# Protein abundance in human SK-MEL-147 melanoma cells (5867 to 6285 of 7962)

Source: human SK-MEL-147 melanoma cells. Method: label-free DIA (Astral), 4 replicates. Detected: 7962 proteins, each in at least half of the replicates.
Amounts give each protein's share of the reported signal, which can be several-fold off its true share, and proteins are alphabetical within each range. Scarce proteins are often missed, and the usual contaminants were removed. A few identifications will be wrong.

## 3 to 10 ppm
Gene,Accession,Protein name
ABCB8,Q9NUT2,Mitochondrial potassium channel ATP-binding subunit
ACP6,Q9NPH0,Lysophosphatidic acid phosphatase type 6
ACTMAP,Q5BKX5,Actin maturation protease
ACTR6,Q9GZN1,Actin-related protein 6
ACVR1,Q04771,Activin receptor type-1
ADAM15,Q13444,Disintegrin and metalloproteinase domain-containing protein 15
AGA,P20933,N(4)-(beta-N-acetylglucosaminyl)-L-asparaginase
AGAP1,Q9UPQ3,"Arf-GAP with GTPase, ANK repeat and PH domain-containing protein 1"
AGTPBP1,Q9UPW5,Cytosolic carboxypeptidase 1
AHCYL2,Q96HN2,Adenosylhomocysteinase 3
AHR,P35869,Aryl hydrocarbon receptor
AIRIM,Q9NX04,AFG2-interacting ribosome maturation factor
ALG10/ALG10B,Q5BKT4,"Dol-P-Glc:Glc(2)Man(9)GlcNAc(2)-PP-Dol alpha-1,2-glucosyltransferase"
ALKBH1,Q13686,Nucleic acid dioxygenase ALKBH1
ALKBH7,Q9BT30,"Alpha-ketoglutarate-dependent dioxygenase alkB homolog 7, mitochondrial"
ALX1,Q15699,ALX homeobox protein 1
AMBRA1,Q9C0C7,Activating molecule in BECN1-regulated autophagy protein 1
AMZ2,Q86W34,Archaemetzincin-2
ANAPC16,Q96DE5,Anaphase-promoting complex subunit 16
ANK2,Q01484,Ankyrin-2
ANKRD11,Q6UB99,Ankyrin repeat domain-containing protein 11
AP1G2,O75843,AP-1 complex subunit gamma-like 2
AP4M1,O00189,AP-4 complex subunit mu-1
APAF1,O14727,Apoptotic protease-activating factor 1
APTX,Q7Z2E3,Aprataxin
ARID5B,Q14865,AT-rich interactive domain-containing protein 5B
ARNT,P27540,Aryl hydrocarbon receptor nuclear translocator
ARSB,P15848,Arylsulfatase B
ASXL2,Q76L83,Putative Polycomb group protein ASXL2
ATAD2B,Q9ULI0,ATPase family AAA domain-containing protein 2B
ATF6B,Q99941,Cyclic AMP-dependent transcription factor ATF-6 beta
ATF7,P17544,Cyclic AMP-dependent transcription factor ATF-7
ATG13,O75143,Autophagy-related protein 13
ATL1,Q8WXF7,Atlastin-1
ATN1,P54259,Atrophin-1
ATP11A,P98196,Phospholipid-transporting ATPase IH
ATP11C,Q8NB49,Phospholipid-transporting ATPase IG
ATP13A3,Q9H7F0,Polyamine-transporting ATPase 13A3
ATXN1L,P0C7T5,Ataxin-1-like
B4GALT5,O43286,"Beta-1,4-galactosyltransferase 5"
BBX,Q8WY36,HMG box transcription factor BBX
BCAS3,Q9H6U6,BCAS3 microtubule associated cell migration factor
BCHE,P06276,Cholinesterase
BCL2,P10415,Apoptosis regulator Bcl-2
BCL9L,Q86UU0,B-cell CLL/lymphoma 9-like protein
BEND3,Q5T5X7,BEN domain-containing protein 3
BICC1,Q9H694,Protein bicaudal C homolog 1
BLTP2,Q14667,Bridge-like lipid transfer protein family member 2
BLTP3A,Q6BDS2,Bridge-like lipid transfer protein family member 3A
BNIP3L,O60238,BCL2/adenovirus E1B 19 kDa protein-interacting protein 3-like
BPGM,P07738,Bisphosphoglycerate mutase
BRMS1,Q9HCU9,Breast cancer metastasis-suppressor 1
BRMS1L,Q5PSV4,Breast cancer metastasis-suppressor 1-like protein
BRSK2,Q8IWQ3,Serine/threonine-protein kinase BRSK2
BST1,Q10588,ADP-ribosyl cyclase/cyclic ADP-ribose hydrolase 2
BUB1,O43683,Mitotic checkpoint serine/threonine-protein kinase BUB1
C11orf54,Q9H0W9,Ester hydrolase C11orf54
C15orf39,Q6ZRI6,Uncharacterized protein C15orf39
C1orf50,Q9BV19,Uncharacterized protein C1orf50
C6orf89,Q6UWU4,Bombesin receptor-activated protein C6orf89
C7orf25,Q9BPX7,UPF0415 protein C7orf25
CAAP1,Q9H8G2,Caspase activity and apoptosis inhibitor 1
CABIN1,Q9Y6J0,Calcineurin-binding protein cabin-1
CACUL1,Q86Y37,CDK2-associated and cullin domain-containing protein 1
CBR4,Q8N4T8,3-oxoacyl-[acyl-carrier-protein] reductase
CBX4,O00257,E3 SUMO-protein ligase CBX4
CCDC127,Q96BQ5,Coiled-coil domain-containing protein 127
CCDC91,Q7Z6B0,Coiled-coil domain-containing protein 91
CCNE2,O96020,G1/S-specific cyclin-E2
CCNYL1,Q8N7R7,Cyclin-Y-like protein 1
CCPG1,Q9ULG6,Cell cycle progression protein 1
CDC42EP3,Q9UKI2,Cdc42 effector protein 3
CDCA3,Q99618,Cell division cycle-associated protein 3
CDCA4,Q9BXL8,Cell division cycle-associated protein 4
CDCA7L,Q96GN5,Cell division cycle-associated 7-like protein
CDK10,Q15131,Cyclin-dependent kinase 10
CDKN2C,P42773,Cyclin-dependent kinase 4 inhibitor C
CDT1,Q9H211,DNA replication factor Cdt1
CENPI,Q92674,Centromere protein I
CENPP,Q6IPU0,Centromere protein P
CEP43,O95684,Centrosomal protein 43
CEP72,Q9P209,Centrosomal protein of 72 kDa
CEPT1,Q9Y6K0,Choline/ethanolaminephosphotransferase 1
CFAP251,Q8TBY9,Cilia- and flagella-associated protein 251
CHKB,Q9Y259,Choline/ethanolamine kinase
CHPF2,Q9P2E5,Chondroitin sulfate glucuronyltransferase
CIB1,Q99828,Calcium and integrin-binding protein 1
CLEC16A,Q2KHT3,Protein CLEC16A
CMIP,Q8IY22,C-Maf-inducing protein
COL18A1,P39060,Collagen alpha-1(XVIII) chain
COL4A3,Q01955,Collagen alpha-3(IV) chain
COL7A1,Q02388,Collagen alpha-1(VII) chain
COQ3,Q9NZJ6,"Ubiquinone biosynthesis O-methyltransferase, mitochondrial"
CPS1,P31327,"Carbamoyl-phosphate synthase [ammonia], mitochondrial"
CRCP,O75575,DNA-directed RNA polymerase III subunit RPC9
CRELD1,Q96HD1,Protein disulfide isomerase CRELD1
CSNK1G1,Q9HCP0,Casein kinase I isoform gamma-1
CTDNEP1,O95476,CTD nuclear envelope phosphatase 1
CUEDC2,Q9H467,CUE domain-containing protein 2
CUX2,O14529,Homeobox protein cut-like 2
CYREN,Q9BWK5,Cell cycle regulator of non-homologous end joining
DCAF4,Q8WV16,DDB1- and CUL4-associated factor 4
DCP2,Q8IU60,m7GpppN-mRNA hydrolase
DDX12P/DDX11/DDX11L8,Q92771,Putative ATP-dependent DNA helicase DDX12
DENND6A,Q8IWF6,Protein DENND6A
DHX32,Q7L7V1,Putative pre-mRNA-splicing factor ATP-dependent RNA helicase DHX32
DIPK2A,Q8NDZ4,Divergent protein kinase domain 2A
DOLK,Q9UPQ8,Dolichol kinase
DOP1B,Q9Y3R5,Protein DOP1B
DPP8,Q6V1X1,Dipeptidyl peptidase 8
DPY19L3,Q6ZPD9,Protein C-mannosyl-transferase DPY19L3
DPYSL5,Q9BPU6,Dihydropyrimidinase-related protein 5
DTL,Q9NZJ0,Denticleless protein homolog
DTX2,Q86UW9,Probable E3 ubiquitin-protein ligase DTX2
DYNC2I2,Q96EX3,Cytoplasmic dynein 2 intermediate chain 2
EDRF1,Q3B7T1,Erythroid differentiation-related factor 1
EFR3A,Q14156,Protein EFR3 homolog A
ELK3,P41970,ETS domain-containing protein Elk-3
ENPP4,Q9Y6X5,Bis(5'-adenosyl)-triphosphatase ENPP4
ENTPD6,O75354,Ectonucleoside triphosphate diphosphohydrolase 6
EPB41L1,Q9H4G0,Band 4.1-like protein 1
EPN3,Q9H201,Epsin-3
ERCC1,P07992,DNA excision repair protein ERCC-1
ERO1B,Q86YB8,ERO1-like protein beta
EXTL2,Q9UBQ6,Exostosin-like 2
F8A1,P23610,40-kDa huntingtin-associated protein
FAM20B,O75063,Glycosaminoglycan xylosylkinase
FAM3A,P98173,Protein FAM3A
FARP2,O94887,"FERM, ARHGEF and pleckstrin domain-containing protein 2"
FASTKD3,Q14CZ7,"FAST kinase domain-containing protein 3, mitochondrial"
FBXL20,Q96IG2,F-box/LRR-repeat protein 20
FBXL8,Q96CD0,F-box/LRR-repeat protein 8
FBXO11,Q86XK2,F-box only protein 11
FBXO21,O94952,F-box only protein 21
FBXW11,Q9UKB1,F-box/WD repeat-containing protein 11
FGF1,P05230,Fibroblast growth factor 1
FIZ1,Q96SL8,Flt3-interacting zinc finger protein 1
FKBP7,Q9Y680,Peptidyl-prolyl cis-trans isomerase FKBP7
FKBPL,Q9UIM3,FK506-binding protein-like
FMC1,Q96HJ9,Protein FMC1 homolog
FRRS1,Q6ZNA5,Ferric-chelate reductase 1
GAB2,Q9UQC2,GRB2-associated-binding protein 2
GALNT14,Q96FL9,Polypeptide N-acetylgalactosaminyltransferase 14
GALNT6,Q8NCL4,Polypeptide N-acetylgalactosaminyltransferase 6
GATC,O43716,"Glutamyl-tRNA(Gln) amidotransferase subunit C, mitochondrial"
GCAT,O75600,"2-amino-3-ketobutyrate coenzyme A ligase, mitochondrial"
GET1,O00258,Guided entry of tail-anchored proteins factor 1
GFPT2,O94808,Glutamine--fructose-6-phosphate aminotransferase [isomerizing] 2
GHDC,Q8N2G8,GH3 domain-containing protein
GJA1,P17302,Gap junction alpha-1 protein
GLMP,Q8WWB7,Glycosylated lysosomal membrane protein
GNA12,Q03113,Guanine nucleotide-binding protein subunit alpha-12
GOLM2,Q6P4E1,Protein GOLM2
GPN3,Q9UHW5,GPN-loop GTPase 3
GRB10,Q13322,Growth factor receptor-bound protein 10
GRK6,P43250,G protein-coupled receptor kinase 6
GSTM2,P28161,Glutathione S-transferase Mu 2
GTSE1,Q9NYZ3,G2 and S phase-expressed protein 1
HELZ,P42694,Probable helicase with zinc finger domain
HINT3,Q9NQE9,Adenosine 5'-monophosphoramidase HINT3
HIRA,P54198,Protein HIRA
HLA-DMB,P28068,"HLA class II histocompatibility antigen, DM beta chain"
HOMEZ,Q8IX15,Homeobox and leucine zipper protein Homez
HPDL,Q96IR7,4-hydroxyphenylpyruvate dioxygenase-like protein
HPSE,Q9Y251,Heparanase
HSD17B7,P56937,3-keto-steroid reductase/17-beta-hydroxysteroid dehydrogenase 7
HSD17B8,Q92506,(3R)-3-hydroxyacyl-CoA dehydrogenase
IFIT3,O14879,Interferon-induced protein with tetratricopeptide repeats 3
IFT22,Q9H7X7,Intraflagellar transport protein 22 homolog
IQSEC1,Q6DN90,IQ motif and SEC7 domain-containing protein 1
IRAK4,Q9NWZ3,Interleukin-1 receptor-associated kinase 4
ITGB8,P26012,Integrin beta-8
ITK,Q08881,Tyrosine-protein kinase ITK/TSK
ITPR2,Q14571,"Inositol 1,4,5-trisphosphate-gated calcium channel ITPR2"
JADE3,Q92613,Protein Jade-3
KATNAL1,Q9BW62,Katanin p60 ATPase-containing subunit A-like 1
KBTBD2,Q8IY47,Kelch repeat and BTB domain-containing protein 2
KCNMA1,Q12791,Calcium-activated potassium channel subunit alpha-1
KCTD3,Q9Y597,BTB/POZ domain-containing protein KCTD3
KIAA0930,Q6ICG6,Uncharacterized protein KIAA0930
KIAA1217,Q5T5P2,Sickle tail protein homolog
KIF18A,Q8NI77,Kinesin-like protein KIF18A
KIF18B,Q86Y91,Kinesin-like protein KIF18B
KIFC3,Q9BVG8,Kinesin-like protein KIFC3
KLHDC3,Q9BQ90,Kelch domain-containing protein 3
KLHL36,Q8N4N3,Kelch-like protein 36
L3MBTL3,Q96JM7,Lethal(3)malignant brain tumor-like protein 3
LAT,O43561,Linker for activation of T-cells family member 1
LATS1,O95835,Serine/threonine-protein kinase LATS1
LDB1,Q86U70,LIM domain-binding protein 1
LDLR,P01130,Low-density lipoprotein receptor
LENG9,Q96B70,Leukocyte receptor cluster member 9
LGALSL,Q3ZCW2,Galectin-related protein
LGMN,Q99538,Legumain
LIAS,O43766,"Lipoyl synthase, mitochondrial"
LPCAT4,Q643R3,Lysophospholipid acyltransferase LPCAT4
LRCH4,O75427,Leucine-rich repeat and calponin homology domain-containing protein 4
LRRC14,Q15048,Leucine-rich repeat-containing protein 14
LZTS1,Q9Y250,Leucine zipper putative tumor suppressor 1
MACIR,Q96GV9,Macrophage immunometabolism regulator
MAD2L2,Q9UI95,Mitotic spindle assembly checkpoint protein MAD2B
MAGEA12,P43365,Melanoma-associated antigen 12
MAP2K6,P52564,Dual specificity mitogen-activated protein kinase kinase 6
MAP3K1,Q13233,Mitogen-activated protein kinase kinase kinase 1
MARF1,Q9Y4F3,Meiosis regulator and mRNA stability factor 1
MCOLN1,Q9GZU1,Mucolipin-1
MED13L,Q71F56,Mediator of RNA polymerase II transcription subunit 13-like
MET,P08581,Hepatocyte growth factor receptor
MGA,Q8IWI9,MAX gene-associated protein
MGLL,Q99685,Monoglyceride lipase
MID1IP1,Q9NPA3,Mid1-interacting protein 1
MIEF1,Q9NQG6,Mitochondrial dynamics protein MIEF1
MIF4GD,A9UHW6,MIF4G domain-containing protein
MNT,Q99583,Max-binding protein MNT
MOSPD2,Q8NHP6,Motile sperm domain-containing protein 2
MPP2,Q14168,MAGUK p55 subfamily member 2
MRM2,Q9UI43,"rRNA methyltransferase 2, mitochondrial"
MRTFA,Q969V6,Myocardin-related transcription factor A
MRTFB,Q9ULH7,Myocardin-related transcription factor B
MSRB3,Q8IXL7,Methionine-R-sulfoxide reductase B3
MT1F,P04733,Metallothionein-1F
MTM1,Q13496,Myotubularin
MYLK,Q15746,"Myosin light chain kinase, smooth muscle"
MYO9A,B2RTY4,Unconventional myosin-IXa
NAF1,Q96HR8,H/ACA ribonucleoprotein complex non-core subunit NAF1
NAGLU,P54802,Alpha-N-acetylglucosaminidase
NARF,Q9UHQ1,Nuclear prelamin A recognition factor
NBEAL2,Q6ZNJ1,Neurobeachin-like protein 2
NDUFAF5,Q5TEU4,"Arginine-hydroxylase NDUFAF5, mitochondrial"
NHEJ1,Q9H9Q4,Non-homologous end-joining factor 1
NKIRAS2,Q9NYR9,NF-kappa-B inhibitor-interacting Ras-like protein 2
NOL3,O60936,Nucleolar protein 3
NOL4L,Q96MY1,Nucleolar protein 4-like
NPAT,Q14207,Protein NPAT
NPRL3,Q12980,GATOR1 complex protein NPRL3
NUBPL,Q8TB37,Iron-sulfur cluster transfer protein NUBPL
NXN,Q6DKJ4,Nucleoredoxin
OAF,Q86UD1,Out at first protein homolog
OSTM1,Q86WC4,Osteopetrosis-associated transmembrane protein 1
OXR1,Q8N573,Oxidation resistance protein 1
PAAT,Q9H8K7,ATPase PAAT
PAN3,Q58A45,PAN2-PAN3 deadenylation complex subunit PAN3
PANK2,Q9BZ23,"Pantothenate kinase 2, mitochondrial"
PARL,Q9H300,"Presenilin-associated rhomboid-like protein, mitochondrial"
PATZ1,Q9HBE1,"POZ-, AT hook-, and zinc finger-containing protein 1"
PCTP,Q9UKL6,Phosphatidylcholine transfer protein
PDCL,Q13371,Phosducin-like protein
PDE6D,O43924,"Retinal rod rhodopsin-sensitive cGMP 3',5'-cyclic phosphodiesterase subunit delta"
PEDS1,A5PLL7,Plasmanylethanolamine desaturase 1
PEX13,Q92968,Peroxisomal membrane protein PEX13
PEX19,P40855,Peroxisomal biogenesis factor 19
PHAF1,Q9BSU1,Phagosome assembly factor 1
PHKA2,P46019,"Phosphorylase b kinase regulatory subunit alpha, liver isoform"
PI4K2B,Q8TCG2,Phosphatidylinositol 4-kinase type 2-beta
PIAS3,Q9Y6X2,E3 SUMO-protein ligase PIAS3
PISD,Q9UG56,"Phosphatidylserine decarboxylase proenzyme, mitochondrial"
PITPNC1,Q9UKF7,Cytoplasmic phosphatidylinositol transfer protein 1
PLCD3,Q8N3E9,"1-phosphatidylinositol 4,5-bisphosphate phosphodiesterase delta-3"
PLCG2,P16885,"1-phosphatidylinositol 4,5-bisphosphate phosphodiesterase gamma-2"
PLEKHM2,Q8IWE5,Pleckstrin homology domain-containing family M member 2
PLSCR3,Q9NRY6,Phospholipid scramblase 3
PMM1,Q92871,Phosphomannomutase 1
POC5,Q8NA72,Centrosomal protein POC5
POLG,P54098,DNA polymerase subunit gamma-1
POLG2,Q9UHN1,DNA polymerase subunit gamma-2
POM121/POM121C,Q96HA1,Nuclear envelope pore membrane protein POM 121
POMGNT1,Q8WZA1,"Protein O-linked-mannose beta-1,2-N-acetylglucosaminyltransferase 1"
PPCDC,Q96CD2,Phosphopantothenoylcysteine decarboxylase
PPP2R5B,Q15173,Serine/threonine-protein phosphatase 2A 56 kDa regulatory subunit beta isoform
PRDM10,Q9NQV6,PR domain zinc finger protein 10
PRDM2,Q13029,PR domain zinc finger protein 2
PREX1,Q8TCU6,"Phosphatidylinositol 3,4,5-trisphosphate-dependent Rac exchanger 1 protein"
PRKAA2,P54646,5'-AMP-activated protein kinase catalytic subunit alpha-2
PRKD3,O94806,Serine/threonine-protein kinase D3
PRUNE1,Q86TP1,Exopolyphosphatase PRUNE1
PSEN1,P49768,Presenilin-1
PSMB10,P40306,Proteasome subunit beta type-10
PTER,Q96BW5,N-acetyltaurine hydrolase
PTPN13,Q12923,Tyrosine-protein phosphatase non-receptor type 13
PYGO2,Q9BRQ0,Pygopus homolog 2
RAB30,Q15771,Ras-related protein Rab-30
RAB3A,P20336,Ras-related protein Rab-3A
RABL2A/RABL2B,Q9UBK7,Rab-like protein 2A
RAD54L2,Q9Y4B4,Helicase ARIP4
RAI1,Q7Z5J4,Retinoic acid-induced protein 1
RALGAPA1,Q6GYQ0,Ral GTPase-activating protein subunit alpha-1
RBCK1,Q9BYM8,RanBP-type and C3HC4-type zinc finger-containing protein 1
RC3H1,Q5TC82,Roquin-1
RC3H2,Q9HBD1,Roquin-2
RCCD1,A6NED2,RCC1 domain-containing protein 1
RERE,Q9P2R6,Arginine-glutamic acid dipeptide repeats protein
REXO1,Q8N1G1,RNA exonuclease 1 homolog
RHOBTB3,O94955,Rho-related BTB domain-containing protein 3
RILPL1,Q5EBL4,RILP-like protein 1
RLBP1,P12271,Retinaldehyde-binding protein 1
RLIM,Q9NVW2,E3 ubiquitin-protein ligase RLIM
RMDN2,Q96LZ7,Regulator of microtubule dynamics protein 2
RMI1,Q9H9A7,RecQ-mediated genome instability protein 1
RNF13,O43567,E3 ubiquitin-protein ligase RNF13
RNF168,Q8IYW5,E3 ubiquitin-protein ligase RNF168
RNF169,Q8NCN4,E3 ubiquitin-protein ligase RNF169
RNF41,Q9H4P4,E3 ubiquitin-protein ligase NRDP1
ROGDI,Q9GZN7,Protein rogdi homolog
RPAP2,Q8IXW5,Putative RNA polymerase II subunit B1 CTD phosphatase RPAP2
RRAGA,Q7L523,Ras-related GTP-binding protein A
RTCA,O00442,RNA 3'-terminal phosphate cyclase
RTN4IP1,Q8WWV3,"NAD(P)H oxidoreductase RTN4IP1, mitochondrial"
SAC3D1,A6NKF1,SAC3 domain-containing protein 1
SAMD4A,Q9UPU9,Protein Smaug homolog 1
SAP30L,Q9HAJ7,Histone deacetylase complex subunit SAP30L
SAPCD2,Q86UD0,Suppressor APC domain-containing protein 2
SDHAF2,Q9NX18,"Succinate dehydrogenase assembly factor 2, mitochondrial"
SEC14L1,Q92503,SEC14-like protein 1
SELENON,Q9NZV5,Selenoprotein N
SELENOO,Q9BVL4,"Protein adenylyltransferase SelO, mitochondrial"
SEPTIN5,Q99719,Septin-5
SETD6,Q8TBK2,N-lysine methyltransferase SETD6
SGMS1,Q86VZ5,Phosphatidylcholine:ceramide cholinephosphotransferase 1
SGTB,Q96EQ0,Small glutamine-rich tetratricopeptide repeat-containing protein beta
SH3BGRL2,Q9UJC5,SH3 domain-binding glutamic acid-rich-like protein 2
SINHCAF,Q9NP50,SIN3-HDAC complex-associated factor
SIRT5,Q9NXA8,"NAD-dependent protein deacylase sirtuin-5, mitochondrial"
SLC11A2,P49281,Natural resistance-associated macrophage protein 2
SLC25A25,Q6KCM7,Mitochondrial adenyl nucleotide antiporter SLC25A25
SLC25A33,Q9BSK2,Solute carrier family 25 member 33
SLC38A7,Q9NVC3,Sodium-coupled neutral amino acid transporter 7
SLC6A6,P31641,Sodium- and chloride-dependent taurine transporter
SMG7,Q92540,Nonsense-mediated mRNA decay factor SMG7
SNTB1,Q13884,Beta-1-syntrophin
SNX11,Q9Y5W9,Sorting nexin-11
SNX7,Q9UNH6,Sorting nexin-7
SP110,Q9HB58,Sp110 nuclear body protein
SP2,Q02086,Transcription factor Sp2
SPAG1,Q07617,Sperm-associated antigen 1
SPHK1,Q9NYA1,Sphingosine kinase 1
SPTBN2,O15020,"Spectrin beta chain, non-erythrocytic 2"
ST3GAL4,Q11206,"CMP-N-acetylneuraminate-beta-galactosamide-alpha-2,3-sialyltransferase 4"
STAMBPL1,Q96FJ0,AMSH-like protease
STAP2,Q9UGK3,Signal-transducing adaptor protein 2
STIM2,Q9P246,Stromal interaction molecule 2
STING1,Q86WV6,Stimulator of interferon genes protein
STK33,Q9BYT3,Serine/threonine-protein kinase 33
STX6,O43752,Syntaxin-6
SUSD5,O60279,Sushi domain-containing protein 5
SUV39H1,O43463,Histone-lysine N-methyltransferase SUV39H1
SYNJ2,O15056,Synaptojanin-2
SYT1,P21579,Synaptotagmin-1
TADA3,O75528,Transcriptional adapter 3
TAF1B,Q53T94,TATA box-binding protein-associated factor RNA polymerase I subunit B
TAF3,Q5VWG9,Transcription initiation factor TFIID subunit 3
TAX1BP1,Q86VP1,Tax1-binding protein 1
TBC1D10A,Q9BXI6,TBC1 domain family member 10A
TBL1X,O60907,F-box-like/WD repeat-containing protein TBL1X
TDRD7,Q8NHU6,Tudor domain-containing protein 7
TGFBRAP1,Q8WUH2,Transforming growth factor-beta receptor-associated protein 1
THEM4,Q5T1C6,Acyl-coenzyme A thioesterase THEM4
TIMP1,P01033,Metalloproteinase inhibitor 1
TK2,O00142,"Thymidine kinase 2, mitochondrial"
TLE5,Q08117,TLE family member 5
TMEM120B,A0PK00,Transmembrane protein 120B
TMEM128,Q5BJH2,Transmembrane protein 128
TMEM160,Q9NX00,Transmembrane protein 160
TMEM179B,Q7Z7N9,Transmembrane protein 179B
TMEM181,Q9P2C4,Transmembrane protein 181
TMEM59,Q9BXS4,Transmembrane protein 59
TMUB2,Q71RG4,Transmembrane and ubiquitin-like domain-containing protein 2
TNFRSF10A,O00220,Tumor necrosis factor receptor superfamily member 10A
TNKS2,Q9H2K2,Poly [ADP-ribose] polymerase tankyrase-2
TOMM5,Q8N4H5,Mitochondrial import receptor subunit TOM5 homolog
TOX2,Q96NM4,TOX high mobility group box family member 2
TPRN,Q4KMQ1,Taperin
TRIM4,Q9C037,E3 ubiquitin-protein ligase TRIM4
TRIT1,Q9H3H1,tRNA dimethylallyltransferase
TRPC4AP,Q8TEL6,Short transient receptor potential channel 4-associated protein
TSEN2,Q8NCE0,tRNA-splicing endonuclease subunit Sen2
TSEN54,Q7Z6J9,tRNA-splicing endonuclease subunit Sen54
TTC39C,Q8N584,Tetratricopeptide repeat protein 39C
TTPAL,Q9BTX7,Alpha-tocopherol transfer protein-like
TTYH3,Q9C0H2,Protein tweety homolog 3
TXNIP,Q9H3M7,Thioredoxin-interacting protein
TYSND1,Q2T9J0,Peroxisomal leader peptide-processing protease
UBE2J2,Q8N2K1,Ubiquitin-conjugating enzyme E2 J2
UBTD1,Q9HAC8,Ubiquitin domain-containing protein 1
USF1,P22415,Upstream stimulatory factor 1
UVRAG,Q9P2Y5,UV radiation resistance-associated gene protein
VEZT,Q9HBM0,Vezatin
WASHC2A,Q641Q2,WASH complex subunit 2A
WDR24,Q96S15,GATOR2 complex protein WDR24
WDR4,P57081,tRNA (guanine-N(7)-)-methyltransferase non-catalytic subunit WDR4
WDR41,Q9HAD4,WD repeat-containing protein 41
WDR7,Q9Y4E6,WD repeat-containing protein 7
WDSUB1,Q8N9V3,"WD repeat, SAM and U-box domain-containing protein 1"
WEE1,P30291,Wee1-like protein kinase
WWC2,Q6AWC2,Protein WWC2
YBX2,Q9Y2T7,Y-box-binding protein 2
YY2,O15391,Transcription factor YY2
ZBED4,O75132,Zinc finger BED domain-containing protein 4
ZBTB10,Q96DT7,Zinc finger and BTB domain-containing protein 10
ZBTB7A,O95365,Zinc finger and BTB domain-containing protein 7A
ZCCHC10,Q8TBK6,Zinc finger CCHC domain-containing protein 10
ZCCHC7,Q8N3Z6,Zinc finger CCHC domain-containing protein 7
ZDHHC13,Q8IUH4,Palmitoyltransferase ZDHHC13
ZDHHC20,Q5W0Z9,Palmitoyltransferase ZDHHC20
ZFAND2B,Q8WV99,AN1-type zinc finger protein 2B
ZNF146,Q15072,Zinc finger protein OZF
ZNF189,O75820,Zinc finger protein 189
ZNF280C,Q8ND82,Zinc finger protein 280C
ZNF385A,Q96PM9,Zinc finger protein 385A
ZNF446,Q9NWS9,Zinc finger protein 446
ZNF451,Q9Y4E5,E3 SUMO-protein ligase ZNF451
ZNF507,Q8TCN5,Zinc finger protein 507
ZNF511,Q8NB15,Zinc finger protein 511
ZNF581,Q9P0T4,Zinc finger protein 581
ZNF644,Q9H582,Zinc finger protein 644
ZNF654,Q8IZM8,Zinc finger protein 654
ZNF691,Q5VV52,Zinc finger protein 691
ZNF703,Q9H7S9,Zinc finger protein 703
ZNF800,Q2TB10,Zinc finger protein 800
ZNRF2,Q8NHG8,E3 ubiquitin-protein ligase ZNRF2